**Human bone marrow stromal cell proteins captured by biotinylated sulfated hyaluronan ppsHA versus biotin-only beads**

Human bone marrow stromal cell lysates were incubated with NeutrAvidin beads carrying biotinylated ppsHA, a chemically sulfated hyaluronan derivative, or with biotin alone as the control. The pull-down was designed to find cellular proteins that bind sulfated glycosaminoglycans, which these cells take up and which favour bone formation.

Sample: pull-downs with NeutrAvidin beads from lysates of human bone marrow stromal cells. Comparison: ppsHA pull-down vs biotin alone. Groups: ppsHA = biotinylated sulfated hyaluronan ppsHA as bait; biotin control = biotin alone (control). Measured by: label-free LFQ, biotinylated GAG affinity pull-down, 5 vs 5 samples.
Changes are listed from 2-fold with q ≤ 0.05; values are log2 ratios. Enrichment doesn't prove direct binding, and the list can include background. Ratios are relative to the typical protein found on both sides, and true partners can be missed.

Of 1402 proteins tested, 77 were enriched.

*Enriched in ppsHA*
Ubiquitin-associated protein 2-like (UBAP2L): +4.4, 5/5 agree; 2,4-dienoyl-CoA reductase [(3E)-enoyl-CoA-producing], mitochondrial (DECR1): +3.5, 5/5 agree; Ras-related protein Ral-A (RALA): +1.9, 5/5 agree; Collagen alpha-1(I) chain (COL1A1): +1.8, 5/5 agree; Collagen alpha-2(I) chain (COL1A2): +1.7, 5/5 agree; General transcription factor II-I (GTF2I): +1.4, 3/3 agree; Vesicle-associated membrane protein-associated protein A (VAPA): +1.3, 5/5 agree; Alpha-L-iduronidase (IDUA): +1.3, 4/4 agree; RNA-binding protein FUS (FUS): +1.3, 4/4 agree; Elongin-B (ELOB): +1.3, 4/4 agree; Glutathione reductase, mitochondrial (GSR): +1.2, 5/5 agree; Heterogeneous nuclear ribonucleoprotein Q (SYNCRIP): +1.2, 5/5 agree; Neuroblast differentiation-associated protein AHNAK (AHNAK): +1.2, 5/5 agree; Galectin-1 (LGALS1): +1.1, 4/4 agree; Mitochondrial import receptor subunit TOM70 (TOMM70): +1.0, 5/5 agree; Splicing factor, proline- and glutamine-rich (SFPQ): +1.0, 5/5 agree.

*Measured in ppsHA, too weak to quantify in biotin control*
Ran GTPase-activating protein 1 (RANGAP1): 4/5 replicates; Eukaryotic initiation factor 4A-III (EIF4A3): 4/5 replicates; Cingulin (CGN): 4/5 replicates; YTH domain-containing family protein 3 (YTHDF3/YTHDF2): 4/5 replicates; B-cell receptor-associated protein 31 (BCAP31): 4/5 replicates; Cysteine-rich protein 1 (CRIP1): 4/5 replicates; Golgin subfamily B member 1 (GOLGB1): 5/5 replicates; Neurogenic locus notch homolog protein 3 (NOTCH3): 4/5 replicates; Septin-8 (SEPTIN8): 4/5 replicates; ELKS/Rab6-interacting/CAST family member 1 (ERC1): 5/5 replicates; Tropomyosin 1 (TPM1): 4/5 replicates; ATP synthase F(0) complex subunit e, mitochondrial (ATP5ME): 4/5 replicates; CDGSH iron-sulfur domain-containing protein 2 (CISD2): 4/5 replicates; RNA-binding protein EWS (EWSR1): 5/5 replicates; Cysteine and histidine-rich domain-containing protein 1 (CHORDC1): 4/5 replicates; Small ribosomal subunit protein uS14 (RPS29): 5/5 replicates; Golgi integral membrane protein 4 (GOLIM4): 5/5 replicates; Coiled-coil domain-containing protein 6 (CCDC6): 4/5 replicates; TATA-binding protein-associated factor 2N (TAF15): 5/5 replicates; Vesicle-associated membrane protein-associated protein B/C (VAPB): 5/5 replicates; Mitochondrial inner membrane m-AAA protease component AFG3L2 (AFG3L2): 4/5 replicates; Exocyst complex component 4 (EXOC4): 5/5 replicates; Thymidine kinase 2, mitochondrial (TK2): 5/5 replicates; Dolichyl-diphosphooligosaccharide--protein glycosyltransferase subunit MAGT1 (MAGT1): 5/5 replicates; Protein FAM98A (FAM98A): 4/5 replicates; Tumor necrosis factor receptor superfamily member 6 (FAS): 4/5 replicates.
Actin nucleation-promoting factor WASL (WASL): 4/5 replicates; Beta-arrestin-1 (ARRB1): 4/5 replicates; Cdc42-interacting protein 4 (TRIP10): 4/5 replicates; Intermembrane lipid transfer protein VPS13C (VPS13C): 5/5 replicates; DnaJ homolog subfamily B member 1 (DNAJB1): 5/5 replicates; Thiosulfate sulfurtransferase (TST): 4/5 replicates; Signal recognition particle 9 kDa protein (SRP9): 4/5 replicates; Vasorin (VASN): 4/5 replicates; C-terminal-binding protein 1 (CTBP1/CTBP2): 4/5 replicates; Exocyst complex component 3 (EXOC3): 5/5 replicates; PALM2-AKAP2 fusion protein (PALM2AKAP2): 4/5 replicates; Transcription intermediary factor 1-beta (TRIM28): 5/5 replicates; Apoptosis inhibitor 5 (API5): 4/5 replicates; Polyadenylate-binding protein 4 (PABPC4): 4/5 replicates; Calcium load-activated calcium channel (TMCO1): 5/5 replicates; Protein NipSnap homolog 3A (NIPSNAP3A): 4/5 replicates; Serine/arginine-rich splicing factor 2 (SRSF2): 4/5 replicates; TRPM8 channel-associated factor 1 (TCAF1): 5/5 replicates; Cytochrome b-c1 complex subunit 9 (UQCR10): 5/5 replicates; Exocyst complex component 6B (EXOC6B): 5/5 replicates; UBX domain-containing protein 6 (UBXN6): 5/5 replicates; Phospholipid hydroperoxide glutathione peroxidase GPX4 (GPX4): 4/5 replicates; 26S proteasome non-ATPase regulatory subunit 8 (PSMD8): 5/5 replicates; Paired mesoderm homeobox protein 1 (PRRX1/PRRX2): 5/5 replicates; RAC-alpha serine/threonine-protein kinase (AKT1): 4/5 replicates; Splicing factor 1 (SF1): 5/5 replicates.
Peroxisomal acyl-coenzyme A oxidase 1 (ACOX1): 4/5 replicates; Dedicator of cytokinesis protein 5 (DOCK5): 5/5 replicates; NADH dehydrogenase [ubiquinone] 1 alpha subcomplex subunit 9, mitochondrial (NDUFA9): 5/5 replicates; Low density lipoprotein receptor adapter protein 1 (LDLRAP1): 4/5 replicates; MTOR-associated protein MEAK7 (MEAK7): 5/5 replicates; Endoplasmic reticulum aminopeptidase 1 (ERAP1): 4/5 replicates; VPS35 endosomal protein-sorting factor-like (VPS35L): 5/5 replicates; ER membrane protein complex subunit 1 (EMC1): 4/5 replicates; Adenosine deaminase (ADA): 4/5 replicates.

Alpha-L-iduronidase, a lysosomal enzyme that degrades glycosaminoglycans, is among the enriched proteins. Type I collagen chains and galectin-1 are also enriched, and RANGAP1, part of the nuclear transport machinery, was detected only with the bait. Proteins recovered from a lysate may be bound directly or through partners.